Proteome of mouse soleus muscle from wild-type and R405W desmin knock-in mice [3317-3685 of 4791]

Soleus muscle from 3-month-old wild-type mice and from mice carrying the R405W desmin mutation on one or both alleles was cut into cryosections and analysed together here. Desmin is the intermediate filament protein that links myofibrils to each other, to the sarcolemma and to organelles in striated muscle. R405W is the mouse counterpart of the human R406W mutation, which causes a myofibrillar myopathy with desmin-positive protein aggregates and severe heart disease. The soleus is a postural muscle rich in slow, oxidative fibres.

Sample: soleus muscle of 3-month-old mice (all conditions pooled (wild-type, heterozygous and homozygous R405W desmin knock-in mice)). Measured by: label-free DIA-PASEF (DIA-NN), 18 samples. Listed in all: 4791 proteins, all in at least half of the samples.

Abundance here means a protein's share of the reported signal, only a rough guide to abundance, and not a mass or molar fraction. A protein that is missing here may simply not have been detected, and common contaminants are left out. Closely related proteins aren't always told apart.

| gene | description | amount (ppm) | found in |
| --- | --- | --- | --- |
| Parp4 | Protein mono-ADP-ribosyltransferase PARP4 | 19 | 18/18 |
| Kif3a/Kif3b | Kinesin-like protein KIF3A | 19 | 13/18 |
| Cyp27a1 | Sterol 26-hydroxylase, mitochondrial | 19 | 18/18 |
| Abat | 4-aminobutyrate aminotransferase, mitochondrial | 19 | 18/18 |
| Dyrk1b/Dyrk1a | Dual specificity tyrosine-phosphorylation-regulated kinase 1B | 19 | 18/18 |
| Sh2d4a | SH2 domain-containing protein 4A | 19 | 18/18 |
| Ankfy1 | Rabankyrin-5 | 19 | 18/18 |
| Ndufaf7 | Protein arginine methyltransferase NDUFAF7, mitochondrial | 18 | 18/18 |
| Iqcc | IQ domain-containing protein C | 18 | 12/18 |
| Clip4 | CAP-Gly domain-containing linker protein 4 | 18 | 15/18 |
| Lig3 | DNA ligase 3 | 18 | 18/18 |
| Acad11 | Acyl-CoA dehydrogenase family member 11 | 18 | 18/18 |
| Sh3gl2/Sh3gl1 | Endophilin-A1 | 18 | 18/18 |
| Use1 | Vesicle transport protein USE1 | 18 | 17/18 |
| Ctdp1 | RNA polymerase II subunit A C-terminal domain phosphatase | 18 | 18/18 |
| Csprs/Sp100 | Component of Sp100-rs | 18 | 17/18 |
| Ddi2 | Protein DDI1 homolog 2 | 18 | 17/18 |
| Pdxdc1 | Pyridoxal-dependent decarboxylase domain-containing protein 1 | 18 | 18/18 |
| Tma16 | Translation machinery-associated protein 16 | 18 | 16/18 |
| Yy1 | Transcriptional repressor protein YY1 | 18 | 18/18 |
| Exosc9 | Exosome complex component RRP45 | 18 | 18/18 |
| Lrrc58 | Leucine-rich repeat-containing protein 58 | 18 | 16/18 |
| Gk | Glycerol kinase | 18 | 17/18 |
| Rimoc1 | RAB7A-interacting MON1-CCZ1 complex subunit 1 | 18 | 17/18 |
| Gnpnat1 | Glucosamine 6-phosphate N-acetyltransferase | 18 | 18/18 |
| Xrcc6 | X-ray repair cross-complementing protein 6 | 18 | 18/18 |
| Tprg1l | Tumor protein p63-regulated gene 1-like protein | 18 | 16/18 |
| D8Ertd738e | Leydig cell tumor 10 kDa protein homolog | 18 | 18/18 |
| Orai1 | Calcium release-activated calcium channel protein 1 | 18 | 18/18 |
| Jak1 | Tyrosine-protein kinase JAK1 | 18 | 18/18 |
| Tmem161a | Transmembrane protein 161A | 18 | 17/18 |
| Stx18 | Syntaxin-18 | 18 | 15/18 |
| Hip1 | Huntingtin-interacting protein 1 | 18 | 18/18 |
| Nup133 | Nuclear pore complex protein Nup133 | 18 | 18/18 |
| Becn1 | Beclin-1 | 18 | 17/18 |
| Pds5b | Sister chromatid cohesion protein PDS5 homolog B | 18 | 18/18 |
| Kbtbd13 | Kelch repeat and BTB domain-containing protein 13 | 18 | 18/18 |
| Cpn2 | Carboxypeptidase N subunit 2 | 18 | 17/18 |
| Poglut3 | Protein O-glucosyltransferase 3 | 18 | 18/18 |
| Pgm2l1 | Glucose 1,6-bisphosphate synthase | 18 | 18/18 |
| Prpf6 | Pre-mRNA-processing factor 6 | 18 | 18/18 |
| Prrx2/Prrx1 | Paired mesoderm homeobox protein 2 | 18 | 17/18 |
| Alkbh6 | Probable RNA/DNA demethylase ALKBH6 | 18 | 16/18 |
| Kpna2 | Importin subunit alpha-1 | 18 | 18/18 |
| Rbm17 | Splicing factor 45 | 18 | 18/18 |
| Cpsf7 | Cleavage and polyadenylation specificity factor subunit 7 | 18 | 17/18 |
| Echdc2 | Enoyl-CoA hydratase domain-containing protein 2, mitochondrial | 18 | 18/18 |
| Hgs | Hepatocyte growth factor-regulated tyrosine kinase substrate | 18 | 18/18 |
| Ggt5 | Glutathione hydrolase 5 proenzyme | 18 | 17/18 |
| Map6 | Microtubule-associated protein 6 | 18 | 18/18 |
| Rab8b | Ras-related protein Rab-8B | 18 | 18/18 |
| Carm1 | Histone-arginine methyltransferase CARM1 | 18 | 18/18 |
| Pcmtd2 | Protein-L-isoaspartate O-methyltransferase domain-containing protein 2 | 18 | 18/18 |
| Tjp2 | Tight junction protein 2 | 18 | 18/18 |
| Ptpn3 | Tyrosine-protein phosphatase non-receptor type 3 | 18 | 18/18 |
| Inpp4a | Inositol polyphosphate-4-phosphatase type I A | 18 | 18/18 |
| Smu1 | WD40 repeat-containing protein SMU1 | 18 | 18/18 |
| Pdgfrb | Platelet-derived growth factor receptor beta | 18 | 18/18 |
| Parp12 | Protein mono-ADP-ribosyltransferase PARP12 | 18 | 18/18 |
| C5 | Complement C5 | 18 | 18/18 |
| Ilvbl | 2-hydroxyacyl-CoA lyase 2 | 18 | 17/18 |
| Ostf1 | Osteoclast-stimulating factor 1 | 18 | 18/18 |
| Gtdc1 | tRNA-queuosine alpha-mannosyltransferase | 18 | 17/18 |
| Prkrip1 | PRKR-interacting protein 1 | 18 | 18/18 |
| Dab2ip | Disabled homolog 2-interacting protein | 18 | 17/18 |
| Fmc1 | Protein FMC1 homolog | 18 | 16/18 |
| Trip12 | E3 ubiquitin-protein ligase TRIP12 | 18 | 18/18 |
| Rad21 | Double-strand-break repair protein rad21 homolog | 18 | 18/18 |
| Pik3c3 | Phosphatidylinositol 3-kinase catalytic subunit type 3 | 18 | 17/18 |
| Mtss1/Mtss2 | Protein MTSS 1 | 18 | 16/18 |
| Ctcf | Transcriptional repressor CTCF | 18 | 18/18 |
| Ap4b1 | AP-4 complex subunit beta-1 | 18 | 17/18 |
| Mtrf1l | Peptide chain release factor 1-like, mitochondrial | 18 | 17/18 |
| Tacc1 | Transforming acidic coiled-coil-containing protein 1 | 18 | 18/18 |
| Epb41l3 | Band 4.1-like protein 3 | 18 | 18/18 |
| Rmc1 | Regulator of MON1-CCZ1 complex | 18 | 17/18 |
| Iap | IgE-binding protein | 18 | 18/18 |
| Ccdc93 | Coiled-coil domain-containing protein 93 | 18 | 18/18 |
| Sult1a1 | Sulfotransferase 1A1 | 18 | 17/18 |
| Asb11 | Ankyrin repeat and SOCS box protein 11 | 18 | 16/18 |
| St3gal6 | Type 2 lactosamine alpha-2,3-sialyltransferase | 18 | 18/18 |
| Pxmp2 | Peroxisomal membrane protein 2 | 18 | 17/18 |
| Gtpbp8 | GTP-binding protein 8 | 18 | 17/18 |
| Zpr1 | Zinc finger protein ZPR1 | 18 | 18/18 |
| Wwox | WW domain-containing oxidoreductase | 18 | 18/18 |
| Trim47 | E3 ubiquitin-protein ligase TRIM47 | 18 | 18/18 |
| Crot | Peroxisomal carnitine O-octanoyltransferase | 18 | 18/18 |
| Ddx39a | ATP-dependent RNA helicase DDX39A | 18 | 18/18 |
| Cox7a2l | Cytochrome c oxidase subunit 7A2-like, mitochondrial | 18 | 18/18 |
| Mocs3 | Adenylyltransferase and sulfurtransferase MOCS3 | 18 | 18/18 |
| Cox16 | Cytochrome c oxidase assembly protein COX16 homolog, mitochondrial | 18 | 18/18 |
| Fibp | Acidic fibroblast growth factor intracellular-binding protein | 18 | 18/18 |
| Ecm1 | Extracellular matrix protein 1 | 18 | 18/18 |
| Taok3 | Serine/threonine-protein kinase TAO3 | 18 | 18/18 |
| Klhl38 | Kelch-like protein 38 | 18 | 12/18 |
| Rps6ka2 | Ribosomal protein S6 kinase alpha-2 | 17 | 16/18 |
| Mxra7 | Matrix-remodeling-associated protein 7 | 17 | 17/18 |
| Gipc1/Gipc3 | PDZ domain-containing protein GIPC1 | 17 | 18/18 |
| Rnf126 | E3 ubiquitin-protein ligase RNF126 | 17 | 15/18 |
| Dok5 | Docking protein 5 | 17 | 12/18 |
| Cdc123 | Translation initiation factor eIF2 assembly protein | 17 | 18/18 |
| Kif13a | Kinesin-like protein KIF13A | 17 | 18/18 |
| Ces2c | Acylcarnitine hydrolase | 17 | 17/18 |
| Ppm1j | Protein phosphatase 1J | 17 | 18/18 |
| Prkab1 | 5'-AMP-activated protein kinase subunit beta-1 | 17 | 18/18 |
| Rbbp7 | Histone-binding protein RBBP7 | 17 | 18/18 |
| Aak1 | AP2-associated protein kinase 1 | 17 | 18/18 |
| Elmo1 | Engulfment and cell motility protein 1 | 17 | 18/18 |
| Trappc5 | Trafficking protein particle complex subunit 5 | 17 | 18/18 |
| Ptgfrn | Prostaglandin F2 receptor negative regulator | 17 | 18/18 |
| Trafd1 | TRAF-type zinc finger domain-containing protein 1 | 17 | 18/18 |
| Ppp3cb | Serine/threonine-protein phosphatase 2B catalytic subunit beta isoform | 17 | 18/18 |
| Mre11 | Double-strand break repair protein MRE11 | 17 | 16/18 |
| Git1 | ARF GTPase-activating protein GIT1 | 17 | 18/18 |
| Kifbp | KIF-binding protein | 17 | 17/18 |
| H2-L/H2-Q10 | H-2 class I histocompatibility antigen, L-D alpha chain | 17 | 18/18 |
| Asb15 | Ankyrin repeat and SOCS box protein 15 | 17 | 18/18 |
| Atg16l1 | Autophagy-related protein 16-1 | 17 | 18/18 |
| Psmd10 | 26S proteasome non-ATPase regulatory subunit 10 | 17 | 18/18 |
| Nasp | Nuclear autoantigenic sperm protein | 17 | 17/18 |
| Odr4 | Protein odr-4 homolog | 17 | 18/18 |
| Scn4b | Sodium channel regulatory subunit beta-4 | 17 | 18/18 |
| Mrpl20 | Large ribosomal subunit protein bL20m | 17 | 18/18 |
| Chid1 | Chitinase domain-containing protein 1 | 17 | 18/18 |
| Ntaq1 | Protein N-terminal glutamine amidohydrolase | 17 | 16/18 |
| Slc25a51 | Mitochondrial nicotinamide adenine dinucleotide transporter SLC25A51 | 17 | 18/18 |
| Washc1 | WASH complex subunit 1 | 17 | 18/18 |
| Nmi | N-myc-interactor | 17 | 18/18 |
| Rab4b | Ras-related protein Rab-4B | 17 | 16/18 |
| Polr2m | DNA-directed RNA polymerase II subunit GRINL1A | 17 | 17/18 |
| Serpine2 | Glia-derived nexin | 17 | 18/18 |
| Exoc6 | Exocyst complex component 6 | 17 | 17/18 |
| Fam3c | Protein FAM3C | 17 | 18/18 |
| Hsdl1 | Inactive hydroxysteroid dehydrogenase-like protein 1 | 17 | 16/18 |
| Ctdsp1 | Carboxy-terminal domain RNA polymerase II polypeptide A small phosphatase 1 | 17 | 16/18 |
| Map1a | Microtubule-associated protein 1A | 17 | 18/18 |
| Mad2l1bp | MAD2L1-binding protein | 17 | 17/18 |
| Lrrfip1 | Leucine-rich repeat flightless-interacting protein 1 | 17 | 18/18 |
| Ppox | Protoporphyrinogen oxidase | 17 | 18/18 |
| Icam1 | Intercellular adhesion molecule 1 | 17 | 18/18 |
| Sugp2 | SURP and G-patch domain-containing protein 2 | 17 | 18/18 |
| Gosr1 | Golgi SNAP receptor complex member 1 | 17 | 17/18 |
| Ociad2 | OCIA domain-containing protein 2 | 17 | 17/18 |
| Scyl2 | SCY1-like protein 2 | 17 | 18/18 |
| Map2k7 | Dual specificity mitogen-activated protein kinase kinase 7 | 17 | 18/18 |
| Dnajc28 | DnaJ homolog subfamily C member 28 | 17 | 18/18 |
| Klhl22 | Kelch-like protein 22 | 17 | 18/18 |
| Pofut2 | GDP-fucose protein O-fucosyltransferase 2 | 17 | 18/18 |
| B2m | Beta-2-microglobulin | 17 | 14/18 |
| Dohh | Deoxyhypusine hydroxylase | 17 | 16/18 |
| Epn2 | Epsin-2 | 17 | 18/18 |
| Glipr2 | Golgi-associated plant pathogenesis-related protein 1 | 17 | 18/18 |
| Adgre5 | Adhesion G protein-coupled receptor E5 | 17 | 17/18 |
| Ahcyl2 | Putative adenosylhomocysteinase 3 | 17 | 17/18 |
| Smad3 | Mothers against decapentaplegic homolog 3 | 17 | 15/18 |
| Clec10a | C-type lectin domain family 10 member A | 17 | 17/18 |
| Vps41 | Vacuolar protein sorting-associated protein 41 homolog | 17 | 18/18 |
| Ythdf2 | YTH domain-containing family protein 2 | 17 | 18/18 |
| Ache | Acetylcholinesterase | 17 | 17/18 |
| Nrp1 | Neuropilin-1 | 17 | 18/18 |
| Acot6/Acot5/Acot3/… | Acyl-coenzyme A thioesterase 6 | 17 | 13/18 |
| Gatd1 | Glutamine amidotransferase-like class 1 domain-containing protein 1 | 17 | 17/18 |
| Amy1/Amy2a5 | Alpha-amylase 1 | 17 | 18/18 |
| Pcmtd1 | Protein-L-isoaspartate O-methyltransferase domain-containing protein 1 | 17 | 18/18 |
| Gbp1/Gbp2 | Guanylate-binding protein 1 | 17 | 18/18 |
| Ssrp1 | FACT complex subunit SSRP1 | 17 | 18/18 |
| Ccdc91 | Coiled-coil domain-containing protein 91 | 17 | 17/18 |
| Ptpn23 | Tyrosine-protein phosphatase non-receptor type 23 | 17 | 18/18 |
| Lgals8 | Galectin-8 | 17 | 18/18 |
| Vwf | von Willebrand factor | 17 | 18/18 |
| P01797 | Ig heavy chain V-III region U61 | 17 | 18/18 |
| Mindy2 | Ubiquitin carboxyl-terminal hydrolase MINDY-2 | 17 | 18/18 |
| Cpsf3 | Cleavage and polyadenylation specificity factor subunit 3 | 17 | 18/18 |
| Xrn2 | 5'-3' exoribonuclease 2 | 17 | 18/18 |
| Pdpk1 | 3-phosphoinositide-dependent protein kinase 1 | 17 | 18/18 |
| Trabd | TraB domain-containing protein | 17 | 18/18 |
| Fbxo6 | F-box only protein 6 | 17 | 18/18 |
| Ikbkb | Inhibitor of nuclear factor kappa-B kinase subunit beta | 17 | 18/18 |
| Obsl1 | Obscurin-like protein 1 | 17 | 18/18 |
| Stam | Signal transducing adapter molecule 1 | 17 | 18/18 |
| Tm9sf3 | Transmembrane 9 superfamily member 3 | 17 | 16/18 |
| Kcnma1 | Calcium-activated potassium channel subunit alpha-1 | 17 | 18/18 |
| Fam120c | Constitutive coactivator of PPAR-gamma-like protein 2 | 17 | 18/18 |
| Stk11 | Serine/threonine-protein kinase STK11 | 17 | 17/18 |
| Ipo13 | Importin-13 | 16 | 15/18 |
| Cad | Multifunctional protein CAD | 16 | 18/18 |
| Fnbp1 | Formin-binding protein 1 | 16 | 18/18 |
| Plpp1 | Phospholipid phosphatase 1 | 16 | 17/18 |
| Nup58 | Nucleoporin p58/p45 | 16 | 15/18 |
| Klkb1 | Plasma kallikrein | 16 | 18/18 |
| Dpp8 | Dipeptidyl peptidase 8 | 16 | 17/18 |
| Serinc1 | Serine incorporator 1 | 16 | 16/18 |
| Emilin2 | EMILIN-2 | 16 | 18/18 |
| Tsc1 | Hamartin | 16 | 17/18 |
| Lsm3 | U6 snRNA-associated Sm-like protein LSm3 | 16 | 16/18 |
| Ptp4a2/Ptp4a1 | Protein tyrosine phosphatase type IVA 2 | 16 | 17/18 |
| Rnps1 | RNA-binding protein with serine-rich domain 1 | 16 | 14/18 |
| Cadm3 | Cell adhesion molecule 3 | 16 | 18/18 |
| Ptpn12 | Tyrosine-protein phosphatase non-receptor type 12 | 16 | 17/18 |
| Amot | Angiomotin | 16 | 14/18 |
| Dennd4c | DENN domain-containing protein 4C | 16 | 18/18 |
| Pde4dip | Myomegalin | 16 | 18/18 |
| Tex2 | Testis-expressed protein 2 | 16 | 18/18 |
| Fkbp11 | Peptidyl-prolyl cis-trans isomerase FKBP11 | 16 | 17/18 |
| Birc6 | Dual E2 ubiquitin-conjugating enzyme/E3 ubiquitin-protein ligase BIRC6 | 16 | 18/18 |
| F12 | Coagulation factor XII | 16 | 18/18 |
| Rab28 | Ras-related protein Rab-28 | 16 | 18/18 |
| Wasl | Actin nucleation-promoting factor WASL | 16 | 17/18 |
| Aida | Axin interactor, dorsalization-associated protein | 16 | 17/18 |
| Clcc1 | Chloride channel CLIC-like protein 1 | 16 | 18/18 |
| Hbs1l | HBS1-like protein | 16 | 18/18 |
| Plekhh3 | Pleckstrin homology domain-containing family H member 3 | 16 | 18/18 |
| Eipr1 | EARP and GARP complex-interacting protein 1 | 16 | 17/18 |
| Aga | N(4)-(beta-N-acetylglucosaminyl)-L-asparaginase | 16 | 18/18 |
| Limd1 | LIM domain-containing protein 1 | 16 | 18/18 |
| Fkbp10 | Peptidyl-prolyl cis-trans isomerase FKBP10 | 16 | 16/18 |
| Ntan1 | Protein N-terminal asparagine amidohydrolase | 16 | 18/18 |
| Tmem70 | Transmembrane protein 70, mitochondrial | 16 | 16/18 |
| Slc25a19 | Mitochondrial thiamine pyrophosphate carrier | 16 | 18/18 |
| Tmem242 | Transmembrane protein 242 | 16 | 18/18 |
| Pecr | Peroxisomal trans-2-enoyl-CoA reductase | 16 | 18/18 |
| Prmt9 | Protein arginine N-methyltransferase 9 | 16 | 18/18 |
| Prepl | Prolyl endopeptidase-like | 16 | 18/18 |
| Unc119b/Unc119 | Protein unc-119 homolog B | 16 | 18/18 |
| Cd82 | CD82 antigen | 16 | 18/18 |
| Triobp | TRIO and F-actin-binding protein | 16 | 17/18 |
| Nars2 | Asparaginyl-tRNA synthetase | 16 | 16/18 |
| Ttl | Tubulin--tyrosine ligase | 16 | 18/18 |
| Gvin1 | Interferon-induced very large GTPase 1 | 16 | 18/18 |
| Apoa2 | Apolipoprotein A-II | 16 | 18/18 |
| Son | Protein SON | 16 | 18/18 |
| Tmtc3 | Protein O-mannosyl-transferase TMTC3 | 16 | 17/18 |
| Exoc3 | Exocyst complex component 3 | 16 | 18/18 |
| Ptgis | Prostacyclin synthase | 16 | 18/18 |
| Psmb8 | Proteasome subunit beta type-8 | 16 | 16/18 |
| Stx16 | Syntaxin-16 | 16 | 18/18 |
| Cdk5rap1 | Mitochondrial tRNA methylthiotransferase CDK5RAP1 | 16 | 11/18 |
| Tor3a | Torsin-3A | 16 | 17/18 |
| Tnpo2 | Transportin-2 | 16 | 18/18 |
| Oxr1 | Oxidation resistance protein 1 | 16 | 18/18 |
| Enpp1 | Ectonucleotide pyrophosphatase/phosphodiesterase family member 1 | 16 | 18/18 |
| Ubp1 | Upstream-binding protein 1 | 16 | 17/18 |
| Taf12 | Transcription initiation factor TFIID subunit 12 | 16 | 13/18 |
| Pltp | Phospholipid transfer protein | 16 | 17/18 |
| P03987 | Ig gamma-3 chain C region | 16 | 17/18 |
| Sbf1 | Myotubularin-related protein 5 | 16 | 18/18 |
| Mtif3 | Translation initiation factor IF-3, mitochondrial | 16 | 17/18 |
| Amph | Amphiphysin | 16 | 17/18 |
| Cryzl1 | Quinone oxidoreductase-like protein 1 | 16 | 17/18 |
| Borcs6 | BLOC-1-related complex subunit 6 | 16 | 17/18 |
| Cps1 | Carbamoyl-phosphate synthase [ammonia], mitochondrial | 16 | 18/18 |
| Nup43 | Nucleoporin Nup43 | 16 | 18/18 |
| Ero1a | ERO1-like protein alpha | 16 | 18/18 |
| P4ha2 | Prolyl 4-hydroxylase subunit alpha-2 | 16 | 18/18 |
| App | Amyloid-beta precursor protein | 16 | 18/18 |
| Engase | Cytosolic endo-beta-N-acetylglucosaminidase | 16 | 18/18 |
| Mme | Neprilysin | 16 | 18/18 |
| Zw10 | Centromere/kinetochore protein zw10 homolog | 16 | 18/18 |
| Cbfb | Core-binding factor subunit beta | 16 | 18/18 |
| Exog | Nuclease EXOG, mitochondrial | 16 | 18/18 |
| Frmd8 | FERM domain-containing protein 8 | 16 | 18/18 |
| Bicd2 | Protein bicaudal D homolog 2 | 16 | 18/18 |
| Ccdc134 | Coiled-coil domain-containing protein 134 | 16 | 18/18 |
| Cmtr1 | Cap-specific mRNA (nucleoside-2'-O-)-methyltransferase 1 | 16 | 17/18 |
| Specc1l | Cytospin-A | 16 | 17/18 |
| Efr3b | Protein EFR3 homolog B | 16 | 15/18 |
| Sdc4 | Syndecan-4 | 16 | 17/18 |
| Ptprm | Receptor-type tyrosine-protein phosphatase mu | 16 | 18/18 |
| Pitpnc1 | Cytoplasmic phosphatidylinositol transfer protein 1 | 16 | 17/18 |
| Med27 | Mediator of RNA polymerase II transcription subunit 27 | 16 | 14/18 |
| Tfeb | Transcription factor EB | 16 | 17/18 |
| Akap7 | A-kinase anchor protein 7 isoform gamma | 16 | 13/18 |
| Impdh1 | Inosine-5'-monophosphate dehydrogenase 1 | 16 | 17/18 |
| Ubxn4 | UBX domain-containing protein 4 | 16 | 17/18 |
| Eefsec | Selenocysteine-specific elongation factor | 16 | 18/18 |
| Gigyf2 | GRB10-interacting GYF protein 2 | 16 | 18/18 |
| Pald1 | Paladin | 16 | 18/18 |
| Vps37c | Vacuolar protein sorting-associated protein 37C | 16 | 18/18 |
| Gtf2f1 | General transcription factor IIF subunit 1 | 16 | 15/18 |
| Chchd6 | MICOS complex subunit Mic25 | 16 | 18/18 |
| Nckipsd | NCK-interacting protein with SH3 domain | 16 | 18/18 |
| Rabgap1 | Rab GTPase-activating protein 1 | 16 | 18/18 |
| Fcgr2 | Low affinity immunoglobulin gamma Fc region receptor II | 16 | 15/18 |
| Pef1 | Peflin | 16 | 16/18 |
| Adpgk | ADP-dependent glucokinase | 16 | 18/18 |
| Ranbp10 | Ran-binding protein 10 | 16 | 18/18 |
| Grk2/Grk3 | Beta-adrenergic receptor kinase 1 | 16 | 18/18 |
| H2-K1 | H-2 class I histocompatibility antigen, K-B alpha chain | 16 | 18/18 |
| Aifm2 | Ferroptosis suppressor protein 1 | 16 | 18/18 |
| Gtpbp4 | GTP-binding protein 4 | 16 | 18/18 |
| Dhx30 | ATP-dependent RNA helicase DHX30 | 16 | 18/18 |
| Stat6 | Signal transducer and transcription activator 6 | 15 | 17/18 |
| Pex16 | Peroxisomal membrane protein PEX16 | 15 | 18/18 |
| Psmb10 | Proteasome subunit beta type-10 | 15 | 16/18 |
| Fry | Protein furry homolog | 15 | 18/18 |
| Atg5 | Autophagy protein 5 | 15 | 18/18 |
| Taok1 | Serine/threonine-protein kinase TAO1 | 15 | 18/18 |
| Gns | N-acetylglucosamine-6-sulfatase | 15 | 18/18 |
| Akap9 | A-kinase anchor protein 9 | 15 | 18/18 |
| Castor2 | Cytosolic arginine sensor for mTORC1 subunit 2 | 15 | 18/18 |
| Kti12 | Protein KTI12 homolog | 15 | 17/18 |
| Dnajc2 | DnaJ homolog subfamily C member 2 | 15 | 18/18 |
| Cdc73 | Parafibromin | 15 | 18/18 |
| Cwc15 | Spliceosome-associated protein CWC15 homolog | 15 | 17/18 |
| Abcd2 | ATP-binding cassette sub-family D member 2 | 15 | 18/18 |
| Cetn2/Cetn1 | Centrin-2 | 15 | 17/18 |
| Alkbh7 | Alpha-ketoglutarate-dependent dioxygenase alkB homolog 7, mitochondrial | 15 | 16/18 |
| Cask | Peripheral plasma membrane protein CASK | 15 | 18/18 |
| Cadm4 | Cell adhesion molecule 4 | 15 | 15/18 |
| Trappc12 | Trafficking protein particle complex subunit 12 | 15 | 18/18 |
| Pmm1 | Phosphomannomutase 1 | 15 | 17/18 |
| Xpnpep3 | Xaa-Pro aminopeptidase 3 | 15 | 18/18 |
| Nmd3 | 60S ribosomal export protein NMD3 | 15 | 17/18 |
| Thyn1 | Thymocyte nuclear protein 1 | 15 | 18/18 |
| Ctsa | Lysosomal protective protein | 15 | 18/18 |
| B4gat1 | Beta-1,4-glucuronyltransferase 1 | 15 | 18/18 |
| Fhip1a | FHF complex subunit HOOK-interacting protein 1A | 15 | 18/18 |
| Angptl2 | Angiopoietin-related protein 2 | 15 | 18/18 |
| Cdh11 | Cadherin-11 | 15 | 13/18 |
| S100a16 | Protein S100-A16 | 15 | 17/18 |
| Nelfb | Negative elongation factor B | 15 | 18/18 |
| Pcid2 | PCI domain-containing protein 2 | 15 | 16/18 |
| Extl1 | Exostosin-like 1 | 15 | 15/18 |
| Polr2b | DNA-directed RNA polymerase II subunit RPB2 | 15 | 18/18 |
| Aqp7 | Aquaporin-7 | 15 | 17/18 |
| Map4k5 | Mitogen-activated protein kinase kinase kinase kinase 5 | 15 | 18/18 |
| Smarca2 | SWI/SNF-related matrix-associated actin-dependent regulator of chromatin subfamily A member 2 | 15 | 17/18 |
| Sfxn1 | Sideroflexin-1 | 15 | 14/18 |
| Sirpa | Tyrosine-protein phosphatase non-receptor type substrate 1 | 15 | 17/18 |
| Thnsl1 | Threonine synthase-like 1 | 15 | 18/18 |
| Rcc1l | RCC1-like G exchanging factor-like protein | 15 | 18/18 |
| Slc25a1 | Tricarboxylate transport protein, mitochondrial | 15 | 18/18 |
| Tmem201 | Transmembrane protein 201 | 15 | 18/18 |
| Ndrg3 | Protein NDRG3 | 15 | 18/18 |
| Tbc1d10b | TBC1 domain family member 10B | 15 | 18/18 |
| Minpp1 | Multiple inositol polyphosphate phosphatase 1 | 15 | 18/18 |
| Zhx2 | Zinc fingers and homeoboxes protein 2 | 15 | 17/18 |
| Smad4 | Mothers against decapentaplegic homolog 4 | 15 | 17/18 |
| Rufy3 | Protein RUFY3 | 15 | 18/18 |
| Aven | Cell death regulator Aven | 15 | 16/18 |
| Maoa | Amine oxidase [flavin-containing] A | 15 | 18/18 |
| Tmem63a | Mechanosensitive cation channel TMEM63A | 15 | 12/18 |
| Rbm15 | RNA-binding protein 15 | 15 | 18/18 |
| Mon1a | Vacuolar fusion protein MON1 homolog A | 15 | 17/18 |
| Raver1 | Ribonucleoprotein PTB-binding 1 | 15 | 18/18 |
| Adgrf5 | Adhesion G protein-coupled receptor F5 | 15 | 18/18 |
| Lipt1 | Lipoyl amidotransferase LIPT1, mitochondrial | 15 | 18/18 |
| Asb8 | Ankyrin repeat and SOCS box protein 8 | 15 | 14/18 |
| Zyg11b | Protein zyg-11 homolog B | 15 | 18/18 |
| Nck2 | Cytoplasmic protein NCK2 | 15 | 17/18 |
| Smarcd2 | SWI/SNF-related matrix-associated actin-dependent regulator of chromatin subfamily D member 2 | 15 | 16/18 |
| Gaa | Lysosomal alpha-glucosidase | 15 | 18/18 |
| Washc5 | WASH complex subunit 5 | 15 | 17/18 |
| Lyve1 | Lymphatic vessel endothelial hyaluronic acid receptor 1 | 15 | 18/18 |
| Tango6 | Transport and Golgi organization protein 6 homolog | 15 | 18/18 |
| Plcd4 | 1-phosphatidylinositol 4,5-bisphosphate phosphodiesterase delta-4 | 15 | 18/18 |
| Hexa | Beta-hexosaminidase subunit alpha | 15 | 18/18 |
| Pycard | Apoptosis-associated speck-like protein containing a CARD | 15 | 18/18 |
| Dhps | Deoxyhypusine synthase | 15 | 18/18 |
| Ccdc22 | Coiled-coil domain-containing protein 22 | 15 | 18/18 |
| Agpat5 | 1-acyl-sn-glycerol-3-phosphate acyltransferase epsilon | 15 | 17/18 |
| Ggps1 | Geranylgeranyl pyrophosphate synthase | 15 | 18/18 |
| Ehd3 | EH domain-containing protein 3 | 15 | 17/18 |
| Dhx36 | ATP-dependent DNA/RNA helicase DHX36 | 15 | 18/18 |
| Xrcc1 | DNA repair protein XRCC1 | 15 | 18/18 |
| Vps11 | Vacuolar protein sorting-associated protein 11 homolog | 15 | 18/18 |
| Ubr2 | E3 ubiquitin-protein ligase UBR2 | 15 | 18/18 |
| Nt5m | 5'(3')-deoxyribonucleotidase, mitochondrial | 15 | 14/18 |
| Copz2 | Coatomer subunit zeta-2 | 15 | 18/18 |